Title: STRIP2 – Striatin-interacting protein 2, Homo sapiens

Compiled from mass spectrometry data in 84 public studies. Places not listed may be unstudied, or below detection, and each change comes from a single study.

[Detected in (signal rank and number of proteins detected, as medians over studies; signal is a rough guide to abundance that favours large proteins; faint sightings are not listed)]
- iPSC-derived retinal pigment epithelium	#1400 of 7600 (1 study)
- blood platelets	#1500 of 3700 (2 studies, 1300 to 1700)
- skeletal muscle	#2000 of 5100 (1 study)
- retinal pigment epithelium	#2400 of 7100 (1 study)
- keratinocytes	#2400 of 4900 (1 study)
- stem cell-derived cardiomyocyte aggregates	#2100 of 4000 (1 study)
- left atrium	#2600 of 5300 (1 study)
- platelets	#2200 of 3500 (3 studies, 1900 to 2400)
- SUM159PT cells	#3000 of 6400 (1 study)
- SCaBER cells	#2900 of 5400 (1 study)
- iPSC-derived cardiomyocytes	#3200 of 6000 (3 studies, 2100 to 7000)
- melanoma	#3600 of 7300 (1 study)
- heart left ventricle	#3500 of 6800 (2 studies, 3400 to 3600)
- umbilical vein endothelial cells	#3500 of 6500 (1 study)
- left ventricle	#3300 of 5600 (4 studies, 2300 to 4100)
- interventricular septum	#3300 of 5400 (1 study)
- right atrium	#3400 of 5200 (1 study)
- RKO cells	#4000 of 7000 (3 studies, 4000 to 4100)
- cardiac organoids	#3500 of 5200 (2 studies, 2700 to 4300)
- HEK293T cells	#3800 of 6300 (2 studies, 3800 to 3900)
- H441 cells	#4300 of 7700 (2 studies, 3800 to 4700)
- IMR-90 cells	#4600 of 8800 (1 study)
- HCCLM3 cells	#3900 of 5800 (1 study)
- peripheral blood mononuclear cells	#4000 of 6300 (1 study)
- cholangiocytes	#4500 of 7500 (1 study)
- SW1463 cells	#4900 of 8600 (1 study)
- A549 cells	#4700 of 7500 (2 studies, 4500 to 4800)
- K562 cells	#4700 of 7700 (3 studies, 3000 to 5300)
- MFM223 and MDA-MB-231 cells	#4500 of 6900 (1 study)
- HFFF2 cells (Homo sapiens with Human betaherpesvirus 5)	#4500 of 6800 (1 study)
- COR-L24 cells	#5100 of 8500 (1 study)
- head and neck squamous cell carcinoma tumor	#5300 of 9200 (1 study)
- AsPC-1 cells	#4600 of 6700 (1 study)
- fibroblasts (Homo sapiens with Murine respirovirus)	#4900 of 7300 (1 study)
- fibroblasts	#4900 of 7300 (1 study)
- HT-1080 cells	#5500 of 8900 (1 study)
- HFFF-TERT fibroblasts (Homo sapiens with Human betaherpesvirus 5)	#5300 of 7800 (1 study)
- kidney endothelial cells	#5600 of 8500 (1 study)
- lung endothelial cells	#5700 of 8500 (1 study)
- cardiac endothelial cells	#5700 of 8400 (1 study)
- lymphoma cell lines	#5900 of 9100 (1 study)
- brain endothelial cells	#5900 of 8500 (1 study)
- MDA-MB-231 cells	#6400 of 9500 (2 studies, 6200 to 6500)
- prostate cancer cells	#6700 of 9600 (1 study)
- SK-MEL-28 cells	#7200 of 11000 (1 study)
- 1321N1 cells	#7400 of 11000 (1 study)

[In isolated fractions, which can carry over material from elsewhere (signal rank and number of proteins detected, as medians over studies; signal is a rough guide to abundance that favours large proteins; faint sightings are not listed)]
- retinal pigment epithelium, mitochondria-enriched fraction	#670 of 4100 (1 study)

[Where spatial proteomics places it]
- cytosol, including cytoskeleton	HCC827 cells, NCI-H322 cells, U251 cells
- nucleoplasm (UniProt gives cytoplasm)	HEK293 cells
- cytosol	HEK293 cells

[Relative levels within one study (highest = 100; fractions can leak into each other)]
- HCC1937 cells 100, HCC70 cells 84, BT-549 cells 68, HCC1954 cells 65, down to LCC2 cells 35
- BT-20 cells 100, SUM149PT cells 97, CAL-51 cells 59, HCC1143 cells 50, down to T47D cells 29
- HCC1937 cells 100, MDA-MB-231 cells 88, MDA-MB-468 cells 82, SUM185PE cells 78, down to HCC1599 cells 39
- MOLT-3 cells 100, COG-LL-317 cells 84, Jurkat cells 80, A3 cells 78, down to 697 cells 20
- fractions of HEK293T cells: REEP5-positive ER membrane vesicles 100, microsomes 33, whole 24

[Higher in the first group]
- YRDC knockdown vs control knockdown, both in high threonine medium [human GSC456 glioblastoma stem cells]: 1.4-fold (n=4)
- TM9SF2 knockdown vs non-targeting shRNA control [human H460 lung cancer cells]: 2.3-fold (n=3)
- chronic heat stress 39 °C for 1 day vs 37 °C, wild type [human HEK293T cells]: 1.5-fold (n=3)
- chronic heat stress 39 °C for 4 days vs 37 °C, wild type [human HEK293T cells]: 1.6-fold (n=3)
- chronic heat stress 39 °C for 4 days vs 37 °C, Hsp90α knockout [human HEK293T cells]: 1.8-fold (n=3)
- chronic heat stress 39 °C for 4 days vs 37 °C, Hsp90β knockout [human HEK293T cells]: 2.3-fold (n=3)
- day 1 vs day 0 of neuronal differentiation [H9 human embryonic stem cells differentiating into induced neurons by NGN2 induction]: 1.5-fold (n=2)
- day 2 vs day 0 of neuronal differentiation [H9 human embryonic stem cells differentiating into induced neurons by NGN2 induction]: 2.1-fold (n=2)
- day 4 vs day 0 of neuronal differentiation [H9 human embryonic stem cells differentiating into induced neurons by NGN2 induction]: 1.7-fold (n=2)
- day 6 vs day 0 of neuronal differentiation [H9 human embryonic stem cells differentiating into induced neurons by NGN2 induction]: 1.6-fold (n=2); this study has 2 more such comparisons
- day 60 vs day 5 of maturation, wild type [human iPSC-derived cardiomyocytes]: 56-fold (n=3)
- erdafitinib-resistant vs parental [human JMSU1 bladder cancer cells]: 1.7-fold (n=3)
- ALKAL2 (24 h) vs untreated [human NB1 neuroblastoma cells]: 2.1-fold (n=2)
- 5 uM brequinar (24 h) vs DMSO [human PaTu-8988T pancreatic cancer cells]: 1.4-fold (n=3)

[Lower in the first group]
- CB093 (24 h) vs DMSO [human HCT-116 colon cancer cells]: 2.2-fold (n=4)
- NDUFS2 knockout vs wild type [human HEK293T cells]: 1.6-fold (n=3)
- serum starvation (0.01% FBS, 1 day) vs complete medium [proliferative early-passage human IMR90 lung fibroblasts]: 1.5-fold (n=3)
- TGF-β1 vs untreated [human LX-2 hepatic stellate cell line lysates]: 1.6-fold (n=6)
- ALKAL2 with lorlatinib vs ALKAL2 alone, 24 h [human NB1 neuroblastoma cells]: 2.2-fold (n=2)
- 12 h after enzymatic dissociation vs undissociated monolayer [human induced pluripotent stem cell-derived retinal pigment epithelium monolayers]: 1.4-fold (n=3)
- 48 h after enzymatic dissociation vs undissociated monolayer [human induced pluripotent stem cell-derived retinal pigment epithelium monolayers]: 1.4-fold (n=3)
- differentiation for 10 days vs undifferentiated, wild type [human SH-SY5Y neuroblastoma cells]: 1.7-fold (n=3)

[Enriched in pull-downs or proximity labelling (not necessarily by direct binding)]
- anti-TBC1D4 pull-down (basal) vs control IgG [anti-TBC1D4 immunoprecipitates from human skeletal muscle]: quantified only in Basal (n=4)
- anti-TBC1D4 pull-down (insulin-stimulated) vs control IgG [anti-TBC1D4 immunoprecipitates from human skeletal muscle]: quantified only in Insulin (n=4)

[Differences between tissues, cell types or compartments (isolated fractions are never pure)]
- microsomes vs cell lysate [human HEK293T cells expressing cleavable epitope-tagged REEP5]: 1.4-fold higher (n=3)

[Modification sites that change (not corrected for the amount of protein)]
- S318 phosphorylation (Q9ULQ0): CT45 siRNA vs control siRNA, untreated [human 59M ovarian cancer cells]: 2.8-fold lower (n=4)
- S318 phosphorylation (Q9ULQ0): CRP-XL (10 µg/ml, 5 min) vs resting [washed blood platelets from healthy adult volunteers]: 1.5-fold lower (n=5)
- S318 phosphorylation (Q9ULQ0): 10% serum (10 min) vs untreated [human MIA PaCa-2 cells]: 340-fold higher (n=4)
- S318 phosphorylation (Q9ULQ0): cisplatin for 24 h vs untreated, V5 control cells [human OVCAR5 ovarian cancer cells]: 2.2-fold lower (n=4)
- S318 phosphorylation (Q9ULQ0): cisplatin for 24 h vs untreated, V5-CT45 cells [human OVCAR5 ovarian cancer cells]: 2.7-fold lower (n=4)
- S318 phosphorylation (Q9ULQ0): okadaic acid vs untreated [human retinal pigment epithelial cells]: 1.4-fold lower (n=3)
- S318 phosphorylation (Q9ULQ0): DYRK1B-SFB overexpression (doxycycline, 36 h) vs DYRK1B control line [human RPE1 epithelial cells]: 5.5-fold higher (n=2)
- S329 phosphorylation (Q9ULQ0): DYRK1A(WT)-SFB overexpression vs parental [human RPE-1 retinal pigment epithelial cells]: 1.4-fold higher (n=4)
- S329 phosphorylation (Q9ULQ0): kinase-dead DYRK1A(K188R)-SFB vs wild-type DYRK1A-SFB overexpression [human RPE-1 retinal pigment epithelial cells]: 1.5-fold lower (n=4)
- S354 phosphorylation (Q9ULQ0): long-term estrogen-deprived (LTED) cells in their own estrogen-free medium vs parental cells in normal medium [human MCF7 breast cancer cells]: 5.9-fold higher (n=3)
- S354 phosphorylation (Q9ULQ0): 10% serum (10 min) vs untreated [human ML-1 cells]: 1.8-fold lower (n=4)
- S788 phosphorylation (Q9ULQ0): 10% serum (10 min) vs untreated [human HaCaT cells]: 12-fold lower (n=4)